== Homo sapiens ZNF485 – Zinc finger protein 485 [Q8NCK3] ==

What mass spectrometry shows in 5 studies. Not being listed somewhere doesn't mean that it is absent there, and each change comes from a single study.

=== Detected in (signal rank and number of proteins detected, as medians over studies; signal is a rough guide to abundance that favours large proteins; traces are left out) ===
prostate cancer cells  #5600 of 9600 (1 study)
HCT116 cells  #6700 of 11000 (1 study)
LS180 cells  #6800 of 11000 (1 study)

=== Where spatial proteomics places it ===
nucleus  NCI-H1975 cells, NCI-H2009 cells, NCI-H727 cells

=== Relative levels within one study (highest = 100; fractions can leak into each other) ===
SEM cells 100, 697 cells 97, MN-60 cells 83, RPMI-8402 cells 77, down to A3 cells 30

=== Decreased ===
human SEM B-cell acute lymphoblastic leukemia cells carrying an auxin-inducible degron on CTCF; CTCF degradation by IAA (24 h) vs untreated: 1.4-fold (n=3)
human SEM B-cell acute lymphoblastic leukemia cells carrying an auxin-inducible degron on CTCF; CTCF degradation by IAA (48 h) vs untreated: 1.4-fold (n=3)